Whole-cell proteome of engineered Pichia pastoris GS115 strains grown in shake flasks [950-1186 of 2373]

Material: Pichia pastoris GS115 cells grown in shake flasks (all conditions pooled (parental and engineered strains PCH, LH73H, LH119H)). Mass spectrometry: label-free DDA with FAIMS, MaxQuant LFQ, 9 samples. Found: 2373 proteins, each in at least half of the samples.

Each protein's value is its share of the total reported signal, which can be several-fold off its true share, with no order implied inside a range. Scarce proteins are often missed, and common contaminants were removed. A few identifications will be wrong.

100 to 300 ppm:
{"gene_name": "ADI1", "name": "1,2-dihydroxy-3-keto-5-methylthiopentene dioxygenase"}
{"gene_name": "BNA5", "name": "Kynureninase"}
{"gene_name": "LSM1", "name": "U6 snRNA-associated Sm-like protein LSm1"}
{"gene_name": "PAS_chr1-1_0113", "name": "Replication protein A subunit"}
{"gene_name": "PAS_chr1-1_0154", "name": "Nuclear cap-binding protein subunit 2"}
{"gene_name": "PAS_chr1-1_0181", "name": "Coatomer subunit beta"}
{"gene_name": "PAS_chr1-1_0184", "name": "Gamma-ECS"}
{"gene_name": "PAS_chr1-1_0198", "name": "Arylsulfotransferase"}
{"gene_name": "PAS_chr1-1_0202", "name": "Protein-serine/threonine kinase"}
{"gene_name": "PAS_chr1-1_0250", "name": "Component of oligomeric Golgi complex 4"}
{"gene_name": "PAS_chr1-1_0262", "name": "Uracil phosphoribosyltransferase, synthesizes UMP from uracil"}
{"gene_name": "PAS_chr1-1_0264", "name": "IFRD domain-containing protein"}
{"gene_name": "PAS_chr1-1_0294", "name": "Coatomer subunit alpha"}
{"gene_name": "PAS_chr1-1_0364", "name": "Ribosome assembly factor mrt4"}
{"gene_name": "PAS_chr1-1_0449", "name": "Protein with similarity to members of a family of flavodoxin-like proteins"}
{"gene_name": "PAS_chr1-3_0038", "name": "Mitochondrial import inner membrane translocase subunit TIM16"}
{"gene_name": "PAS_chr1-3_0054", "name": "Phosphatase subunit of the trehalose-6-phosphate synthase/phosphatase complex"}
{"gene_name": "PAS_chr1-3_0074", "name": "Cytoplasmic ATP-dependent RNA helicase of the DEAD-box family"}
{"gene_name": "PAS_chr1-3_0136", "name": "Outer spore wall assembly protein SHE10"}
{"gene_name": "PAS_chr1-3_0211", "name": "Deoxyhypusine synthase"}
{"gene_name": "PAS_chr1-3_0232", "name": "Mitogen-activated protein kinase"}
{"gene_name": "PAS_chr1-3_0260", "name": "BSD domain-containing protein"}
{"gene_name": "PAS_chr1-4_0316", "name": "Ribosome quality control complex subunit 2"}
{"gene_name": "PAS_chr1-4_0335", "name": "Conserved nuclear RNA-binding protein"}
{"gene_name": "PAS_chr1-4_0374", "name": "Subunit of an adoMet-dependent tRNA methyltransferase (MTase) complex (Trm11p-Trm112p)"}
{"gene_name": "PAS_chr1-4_0617", "name": "Phosphatidylinositol (PI) phosphatase"}
{"gene_name": "PAS_chr1-4_0663", "name": "3,2-trans-enoyl-CoA isomerase"}
{"gene_name": "PAS_chr1-4_0694", "name": "MICOS complex subunit MIC12"}
{"gene_name": "PAS_chr2-1_0136", "name": "Protein PNS1"}
{"gene_name": "PAS_chr2-1_0254", "name": "PH domain-containing protein"}
{"gene_name": "PAS_chr2-1_0493", "name": "Adenylate kinase isoenzyme 6 homolog"}
{"gene_name": "PAS_chr2-1_0497", "name": "Pyridoxal phosphate homeostasis protein"}
{"gene_name": "PAS_chr2-1_0542", "name": "Putative benzil reductase"}
{"gene_name": "PAS_chr2-1_0564", "name": "Possible U3 snoRNP protein involved in maturation of pre-18S rRNA"}
{"gene_name": "PAS_chr2-1_0605", "name": "Defective in cullin neddylation protein"}
{"gene_name": "PAS_chr2-1_0673", "name": "Threonyl-tRNA synthetase"}
{"gene_name": "PAS_chr2-1_0736", "name": "GTP cyclohydrolase II"}
{"gene_name": "PAS_chr2-2_0081", "name": "Mitochondrial import inner membrane translocase subunit TIM50"}
{"gene_name": "PAS_chr2-2_0082", "name": "Polyketide cyclase"}
{"gene_name": "PAS_chr2-2_0096", "name": "Mitochondrial escape protein 2"}
{"gene_name": "PAS_chr2-2_0116", "name": "ER associated glutathione S-transferase capable of homodimerization"}
{"gene_name": "PAS_chr2-2_0119", "name": "Conserved protein required for assembly of subunits of mitochondrial F1F0 ATP synthase"}
{"gene_name": "PAS_chr2-2_0261", "name": "PC4 domain-containing protein"}
{"gene_name": "PAS_chr2-2_0291", "name": "Mitochondrial import inner membrane translocase subunit TIM10"}
{"gene_name": "PAS_chr2-2_0292", "name": "Protein containing a CUE domain that binds ubiquitin"}
{"gene_name": "PAS_chr2-2_0301", "name": "Protein with seven cysteine-rich CCHC zinc-finger motifs, similar to human CNBP"}
{"gene_name": "PAS_chr2-2_0328", "name": "Actin-related protein 2/3 complex subunit"}
{"gene_name": "PAS_chr2-2_0367", "name": "Pro-apoptotic serine protease NMA111"}
{"gene_name": "PAS_chr2-2_0377", "name": "Mitochondrial ribosomal component of the small subunit"}
{"gene_name": "PAS_chr3_0006", "name": "NADPH-dependent medium chain alcohol dehydrogenase"}
{"gene_name": "PAS_chr3_0175", "name": "Peptidase_M24 domain-containing protein"}
{"gene_name": "PAS_chr3_0244", "name": "RNA polymerase II subunit B12.5"}
{"gene_name": "PAS_chr3_0452", "name": "Sensor of mitochondrial dysfunction"}
{"gene_name": "PAS_chr3_0488", "name": "Bud-specific protein with a potential role in membrane trafficking"}
{"gene_name": "PAS_chr3_0544", "name": "Component of the RSC chromatin remodeling complex"}
{"gene_name": "PAS_chr3_0549", "name": "Alpha catalytic subunit of casein kinase 2"}
{"gene_name": "PAS_chr3_0585", "name": "Oxidored_q6 domain-containing protein"}
{"gene_name": "PAS_chr3_0622", "name": "tRNA ligase"}
{"gene_name": "PAS_chr3_0741", "name": "Dolichyl-diphosphooligosaccharide--protein glycosyltransferase subunit 1"}
{"gene_name": "PAS_chr3_0767", "name": "Nuclear envelope protein that mediates the nuclear export of importin alpha (Srp1p)"}
{"gene_name": "PAS_chr3_0809", "name": "SAP domain-containing protein"}
{"gene_name": "PAS_chr3_0838", "name": "Twinfilin, highly conserved actin monomer-sequestering protein"}
{"gene_name": "PAS_chr3_0862", "name": "Single-stranded DNA-binding protein essential for mitochondrial genome maintenance"}
{"gene_name": "PAS_chr3_0926", "name": "Probable endonuclease LCL3"}
{"gene_name": "PAS_chr3_0933", "name": "Ubiquitin carboxyl-terminal hydrolase"}
{"gene_name": "PAS_chr3_0962", "name": "Anthranilate synthase component 2"}
{"gene_name": "PAS_chr3_1179", "name": "RSC chromatin remodeling complex component"}
{"gene_name": "PAS_chr3_1209", "name": "BHLH domain-containing protein"}
{"gene_name": "PAS_chr4_0261", "name": "GPI-anchor transamidase"}
{"gene_name": "PAS_chr4_0263", "name": "Karyopherin beta, forms a dimeric complex with Srp1p (Kap60p)"}
{"gene_name": "PAS_chr4_0270", "name": "Mitochondrial protein involved in sorting of proteins in the mitochondria"}
{"gene_name": "PAS_chr4_0293", "name": "Component of the septin ring of the mother-bud neck that is required for cytokinesis"}
{"gene_name": "PAS_chr4_0418", "name": "Delta-aminolevulinic acid dehydratase"}
{"gene_name": "PAS_chr4_0551", "name": "Pore membrane protein of 33 kDa"}
{"gene_name": "PAS_chr4_0599", "name": "Subunit of a possibly tetrameric trichostatin A-sensitive class II histone deacetylase complex"}
{"gene_name": "PAS_chr4_0889", "name": "AAA domain-containing protein"}

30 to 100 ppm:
{"gene_name": "COQ5", "description": "2-methoxy-6-polyprenyl-1,4-benzoquinol methylase, mitochondrial"}
{"gene_name": "DAO1", "description": "D-amino-acid oxidase"}
{"gene_name": "EFM5", "description": "Protein-lysine N-methyltransferase EFM5"}
{"gene_name": "GLG1", "description": "Glycogenin"}
{"gene_name": "MRI1", "description": "Methylthioribose-1-phosphate isomerase"}
{"gene_name": "NCP1", "description": "NADPH--cytochrome P450 reductase"}
{"gene_name": "PAS_c034_0032", "description": "1,3-beta-glucanosyltransferase"}
{"gene_name": "PAS_c131_0005", "description": "37S ribosomal protein, mitochondrial"}
{"gene_name": "PAS_chr1-1_0018", "description": "FACT complex subunit POB3"}
{"gene_name": "PAS_chr1-1_0031", "description": "Cytoplasmic pre-60S factor"}
{"gene_name": "PAS_chr1-1_0061", "description": "ATP-dependent RNA helicase"}
{"gene_name": "PAS_chr1-1_0067", "description": "Phosphoacetylglucosamine mutase"}
{"gene_name": "PAS_chr1-1_0142", "description": "DUF4484 domain-containing protein"}
{"gene_name": "PAS_chr1-1_0159", "description": "Actin patches distal protein 1"}
{"gene_name": "PAS_chr1-1_0293", "description": "Glycosidase"}
{"gene_name": "PAS_chr1-1_0312", "description": "Cullin, structural protein of SCF complexes, involved in ubiquination"}
{"gene_name": "PAS_chr1-1_0324", "description": "Pantothenate kinase (ATP:D-pantothenate 4-phosphotransferase, EC 2.7.1.33)"}
{"gene_name": "PAS_chr1-1_0357", "description": "NADPH-dependent medium chain alcohol dehydrogenase with broad substrate specificity"}
{"gene_name": "PAS_chr1-1_0394", "description": "Uncharacterized protein"}
{"gene_name": "PAS_chr1-1_0473", "description": "Uncharacterized protein"}
{"gene_name": "PAS_chr1-1_0478", "description": "Uncharacterized protein"}
{"gene_name": "PAS_chr1-3_0033", "description": "Nuclear SAM-dependent mono-and asymmetric arginine dimethylating methyltransferase"}
{"gene_name": "PAS_chr1-3_0080", "description": "Trafficking protein particle complex subunit BET3"}
{"gene_name": "PAS_chr1-3_0137", "description": "Molecular chaperone"}
{"gene_name": "PAS_chr1-3_0152", "description": "AMPK1_CBM domain-containing protein"}
{"gene_name": "PAS_chr1-4_0006", "description": "Mitochondrial inner membrane protein"}
{"gene_name": "PAS_chr1-4_0058", "description": "Electron transfer flavoprotein-ubiquinone oxidoreductase"}
{"gene_name": "PAS_chr1-4_0085", "description": "Actin-related protein"}
{"gene_name": "PAS_chr1-4_0125", "description": "Histone deacetylase"}
{"gene_name": "PAS_chr1-4_0134", "description": "Signal recognition particle subunit SRP68"}
{"gene_name": "PAS_chr1-4_0158", "description": "Clathrin light chain"}
{"gene_name": "PAS_chr1-4_0220", "description": "Protein involved in transcription initiation at TATA-containing promoters"}
{"gene_name": "PAS_chr1-4_0225", "description": "ER-derived vesicles protein ERV14"}
{"gene_name": "PAS_chr1-4_0241", "description": "HIG1 domain-containing protein"}
{"gene_name": "PAS_chr1-4_0252", "description": "Uncharacterized protein"}
{"gene_name": "PAS_chr1-4_0274", "description": "NADH dehydrogenase [ubiquinone] 1 alpha subcomplex subunit 1"}
{"gene_name": "PAS_chr1-4_0319", "description": "Protein required for export of the ribosomal subunits"}
{"gene_name": "PAS_chr1-4_0338", "description": "Isocitrate lyase"}
{"gene_name": "PAS_chr1-4_0366", "description": "Part of the evolutionarily-conserved CCR4-NOT transcriptional regulatory complex"}
{"gene_name": "PAS_chr1-4_0399", "description": "D-aminoacyl-tRNA deacylase"}
{"gene_name": "PAS_chr1-4_0409", "description": "Putative positive regulator of mannosylphosphate transferase (Mnn6p)"}
{"gene_name": "PAS_chr1-4_0511", "description": "Metalloprotease"}
{"gene_name": "PAS_chr1-4_0532", "description": "Phosphatidylinositol transfer protein"}
{"gene_name": "PAS_chr1-4_0618", "description": "WD repeat protein required for ubiquitin-mediated protein degradation"}
{"gene_name": "PAS_chr1-4_0639", "description": "Transcription factor"}
{"gene_name": "PAS_chr1-4_0649", "description": "Mitochondrial respiratory chain complexes assembly protein RCA1"}
{"gene_name": "PAS_chr2-1_0058", "description": "Ubiquitin-conjugating enzyme involved in the error-free DNA postreplication repair pathway"}
{"gene_name": "PAS_chr2-1_0125", "description": "DNA-directed RNA polymerase subunit beta"}
{"gene_name": "PAS_chr2-1_0141", "description": "Member of the ChAPs family (Chs5p-Arf1p-binding proteins: Bch1p, Bch2p, Bud7p, Chs6p), that forms th"}
{"gene_name": "PAS_chr2-1_0154", "description": "Nuclear envelope protein with multiple putative transmembrane domains"}
{"gene_name": "PAS_chr2-1_0169", "description": "Mitochondrial fission 1 protein"}
{"gene_name": "PAS_chr2-1_0219", "description": "Protein kinase involved in regulating diverse events including vesicular trafficking, DNA repair, an"}
{"gene_name": "PAS_chr2-1_0223", "description": "RNA polymerase subunit ABC10-beta, common to RNA polymerases I, II, and III"}
{"gene_name": "PAS_chr2-1_0330", "description": "Probable cochaperone, regulates activity of Cyr1p (Adenylyl cyclase)"}
{"gene_name": "PAS_chr2-1_0343", "description": "Glutamate decarboxylase"}
{"gene_name": "PAS_chr2-1_0350", "description": "Transcription elongation factor SPT4"}
{"gene_name": "PAS_chr2-1_0358", "description": "Cystathionine beta-lyase, converts cystathionine into homocysteine"}
{"gene_name": "PAS_chr2-1_0360", "description": "2-hydroxyacid dehydrogenase"}
{"gene_name": "PAS_chr2-1_0391", "description": "Lanosterol synthase, an essential enzyme that catalyzes the cyclization of squalene 2,3-epoxide"}
{"gene_name": "PAS_chr2-1_0433", "description": "Non-essential subunit of Sec63 complex (Sec63p, Sec62p, Sec66p and Sec72p)"}
{"gene_name": "PAS_chr2-1_0440", "description": "Sec39 domain-containing protein"}
{"gene_name": "PAS_chr2-1_0454", "description": "Major exo-1,3-beta-glucanase of the cell wall, involved in cell wall beta-glucan assembly"}
{"gene_name": "PAS_chr2-1_0461", "description": "MICOS complex subunit"}
{"gene_name": "PAS_chr2-1_0552", "description": "Proteasome assembly chaperone 2"}
{"gene_name": "PAS_chr2-1_0617", "description": "Exportin-T"}
{"gene_name": "PAS_chr2-1_0633", "description": "Integral membrane component of endoplasmic reticulum-derived COPII-coated vesicles"}
{"gene_name": "PAS_chr2-1_0648", "description": "H/ACA ribonucleoprotein complex subunit"}
{"gene_name": "PAS_chr2-1_0668", "description": "Vacuolar membrane protein involved in vacuolar polyphosphate accumulation"}
{"gene_name": "PAS_chr2-1_0722", "description": "Eisosome protein 1"}
{"gene_name": "PAS_chr2-1_0737", "description": "Pyr_redox_2 domain-containing protein"}
{"gene_name": "PAS_chr2-1_0739", "description": "Regulatory subunit of trehalose-6-phosphate synthase/phosphatase complex"}
{"gene_name": "PAS_chr2-1_0752", "description": "Cystathionine gamma-synthase, converts cysteine into cystathionine"}
{"gene_name": "PAS_chr2-1_0753", "description": "alpha-1,2-Mannosidase"}
{"gene_name": "PAS_chr2-1_0760", "description": "Spermidine synthase, involved in biosynthesis of spermidine and also in biosynthesis of pantothenic"}
{"gene_name": "PAS_chr2-1_0771", "description": "Phosphoglucomutase, catalyzes interconversion of glucose-1-phosphate and glucose-6-phospate"}
{"gene_name": "PAS_chr2-1_0817", "description": "Ubiquinol-cytochrome c chaperone domain-containing protein"}
{"gene_name": "PAS_chr2-1_0831", "description": "Protein phosphatase PP2A regulatory subunit B"}
{"gene_name": "PAS_chr2-1_0852", "description": "Uncharacterized protein"}
{"gene_name": "PAS_chr2-1_0885", "description": "PABS domain-containing protein"}
{"gene_name": "PAS_chr2-2_0021", "description": "Dihydroorotate dehydrogenase (quinone), mitochondrial"}
{"gene_name": "PAS_chr2-2_0071", "description": "Uncharacterized protein"}
{"gene_name": "PAS_chr2-2_0074", "description": "Mitochondrial ribosomal protein of the small subunit"}
{"gene_name": "PAS_chr2-2_0077", "description": "Phosphatidylinositol transfer protein SFH5"}
{"gene_name": "PAS_chr2-2_0085", "description": "Cytosolic J-domain-containing protein"}
{"gene_name": "PAS_chr2-2_0099", "description": "Essential protein required for the maturation of 25S rRNA and 60S ribosomal subunit assembly"}
{"gene_name": "PAS_chr2-2_0110", "description": "Autophagy-related protein 27"}
{"gene_name": "PAS_chr2-2_0174", "description": "Ribose-phosphate diphosphokinase"}
{"gene_name": "PAS_chr2-2_0182", "description": "Methylenetetrahydrofolate reductase"}
{"gene_name": "PAS_chr2-2_0258", "description": "Transmembrane 9 superfamily member"}
{"gene_name": "PAS_chr2-2_0263", "description": "Elongator complex protein 1"}
{"gene_name": "PAS_chr2-2_0345", "description": "Putative tyrosine-protein phosphatase OCA1"}
{"gene_name": "PAS_chr2-2_0348", "description": "MICOS complex subunit"}
{"gene_name": "PAS_chr2-2_0383", "description": "Member of the imitation-switch (ISWI) class of ATP-dependent chromatin remodeling complexes"}
{"gene_name": "PAS_chr2-2_0387", "description": "DNA-directed RNA polymerase subunit"}
{"gene_name": "PAS_chr2-2_0401", "description": "Cholinephosphate cytidylyltransferase, also known as CTP:phosphocholine cytidylyltransferase"}
{"gene_name": "PAS_chr2-2_0490", "description": "Mitochondrial 15S rRNA processing factor CCM1"}
{"gene_name": "PAS_chr3_0062", "description": "Ribose-phosphate diphosphokinase"}
{"gene_name": "PAS_chr3_0094", "description": "Constituent of 66S pre-ribosomal particles, required for large (60S) ribosomal subunit biogenesis"}
{"gene_name": "PAS_chr3_0133", "description": "GTP-binding protein of the ras superfamily required for bud site selection"}
{"gene_name": "PAS_chr3_0176", "description": "Arginine biosynthesis bifunctional protein ArgJ, mitochondrial"}
{"gene_name": "PAS_chr3_0361", "description": "Nicotinamidase"}
{"gene_name": "PAS_chr3_0364", "description": "Protein required for oxidation of specific cysteine residues of the transcription factor Yap1p"}
{"gene_name": "PAS_chr3_0372", "description": "Putative vacuolar Fe2+/Mn2+ transporter"}
{"gene_name": "PAS_chr3_0381", "description": "Orotidine 5-phosphate decarboxylase"}
{"gene_name": "PAS_chr3_0398", "description": "Eukaryotic peptide chain release factor GTP-binding subunit"}
{"gene_name": "PAS_chr3_0419", "description": "Putative metalloprotease with similarity to the zinc carboxypeptidase family"}
{"gene_name": "PAS_chr3_0444", "description": "DUF1749-domain-containing protein"}
{"gene_name": "PAS_chr3_0559", "description": "ADP-ribosylation factor GTPase activating protein (ARF GAP)"}
{"gene_name": "PAS_chr3_0564", "description": "Beta subunit of the translation initiation factor eIF2B"}
{"gene_name": "PAS_chr3_0586", "description": "Rab proteins geranylgeranyltransferase component A"}
{"gene_name": "PAS_chr3_0694", "description": "Actin cytoskeleton-regulatory complex protein PAN1"}
{"gene_name": "PAS_chr3_0699", "description": "Proteasome endopeptidase complex"}
{"gene_name": "PAS_chr3_0790", "description": "Mitochondrial ribosomal protein of the small subunit"}
{"gene_name": "PAS_chr3_0825", "description": "Essential component of the nuclear pore complex, which mediates nuclear import and export"}
{"gene_name": "PAS_chr3_0843", "description": "4-methyl-5-beta-hydroxyethylthiazole kinase"}
{"gene_name": "PAS_chr3_0883", "description": "Nuclear transport factor (Karyopherin)"}
{"gene_name": "PAS_chr3_0887", "description": "Dimeric hypoxanthine-guanine phosphoribosyltransferase"}
{"gene_name": "PAS_chr3_0936", "description": "Phospho-2-dehydro-3-deoxyheptonate aldolase"}
{"gene_name": "PAS_chr3_0946", "description": "Mitochondrial ribosomal protein of the small subunit"}
{"gene_name": "PAS_chr3_0954", "description": "Uroporphyrinogen decarboxylase"}
{"gene_name": "PAS_chr3_0957", "description": "Lanosterol 14-alpha-demethylase, catalyzes the C-14 demethylation of lanosterol"}
{"gene_name": "PAS_chr3_0977", "description": "One of five related septins (Cdc3p, Cdc10p, Cdc11p, Cdc12p, Shs1p)"}
{"gene_name": "PAS_chr3_0991", "description": "Ribosome production factor 2 homolog"}
{"gene_name": "PAS_chr3_1012", "description": "3-methyl-2-oxobutanoate hydroxymethyltransferase"}
{"gene_name": "PAS_chr3_1068", "description": "Uncharacterized protein"}
{"gene_name": "PAS_chr3_1101", "description": "Mitochondrial ribosomal protein of the large subunit"}
{"gene_name": "PAS_chr3_1110", "description": "Tyrosine--tRNA ligase"}
{"gene_name": "PAS_chr3_1161", "description": "BRO1 domain-containing protein"}
{"gene_name": "PAS_chr3_1203", "description": "Type 1 phosphatases regulator"}
{"gene_name": "PAS_chr3_1223", "description": "Uncharacterized protein"}
{"gene_name": "PAS_chr4_0021", "description": "Guanosine diphosphatase located in the Golgi"}
{"gene_name": "PAS_chr4_0022", "description": "Ubiquitinyl hydrolase 1"}
{"gene_name": "PAS_chr4_0042", "description": "Uncharacterized protein"}
{"gene_name": "PAS_chr4_0142", "description": "Subunit of mitochondrial NADH:ubiquinone oxidoreductase (Complex I)"}
{"gene_name": "PAS_chr4_0146", "description": "Aminotran_5 domain-containing protein"}
{"gene_name": "PAS_chr4_0163", "description": "Abundant subunit of the nuclear pore complex (NPC)"}
{"gene_name": "PAS_chr4_0200", "description": "Cytoplasmic component of the nuclear aminoacylation-dependent tRNA export pathway"}
{"gene_name": "PAS_chr4_0224", "description": "Evolutionarily conserved subunit of the CCR4-NOT complex involved in controlling mRNA initiation"}
{"gene_name": "PAS_chr4_0227", "description": "Copper-binding protein of the mitochondrial inner membrane"}
{"gene_name": "PAS_chr4_0251", "description": "Hydrophilic protein, involved in vesicle trafficking between the ER and Golgi"}
{"gene_name": "PAS_chr4_0283", "description": "Subunit of mitochondrial NADH:ubiquinone oxidoreductase (Complex I)"}
{"gene_name": "PAS_chr4_0287", "description": "Dicarboxylic amino acid permease"}
{"gene_name": "PAS_chr4_0312", "description": "2-phosphotransferase"}
{"gene_name": "PAS_chr4_0349", "description": "Protein that interacts with Spt6p and copurifies with Spt5p and RNA polymerase II"}
{"gene_name": "PAS_chr4_0368", "description": "Very-long-chain 3-oxoacyl-CoA reductase"}
{"gene_name": "PAS_chr4_0407", "description": "Hyaluronan/mRNA-binding protein domain-containing protein"}
{"gene_name": "PAS_chr4_0431", "description": "Component of the CCR4-NOT complex, which has multiple roles in regulating mRNA levels"}
{"gene_name": "PAS_chr4_0495", "description": "Uncharacterized protein"}
{"gene_name": "PAS_chr4_0601", "description": "Basic leucine zipper (BZIP) transcription factor required for oxidative stress tolerance"}
{"gene_name": "PAS_chr4_0635", "description": "Vacuolar protein sorting-associated protein VTA1"}
{"gene_name": "PAS_chr4_0738", "description": "ATP-dependent (S)-NAD(P)H-hydrate dehydratase"}
{"gene_name": "PAS_chr4_0739", "description": "Putative mitochondrial ribosomal protein, has similarity to E. coli ribosomal protein S2"}
{"gene_name": "PAS_chr4_0799", "description": "Mitochondrial ribosomal protein of the large subunit"}
{"gene_name": "PAS_chr4_0819", "description": "Hexaprenyl pyrophosphate synthetase"}
{"gene_name": "PAS_chr4_0856", "description": "Component, with Yta12p, of the mitochondrial inner membrane m-AAA protease"}
{"gene_name": "PAS_chr4_0902", "description": "RNAP II-associated protein"}
{"gene_name": "PAS_FragB_0048", "description": "Protein ROT1"}
{"gene_name": "PEX8", "description": "Peroxisomal biogenesis factor 8"}
{"gene_name": "PFK2", "description": "ATP-dependent 6-phosphofructokinase subunit beta"}
{"gene_name": "PRC1", "description": "Carboxypeptidase Y"}
{"gene_name": "SEY1", "description": "Protein SEY1"}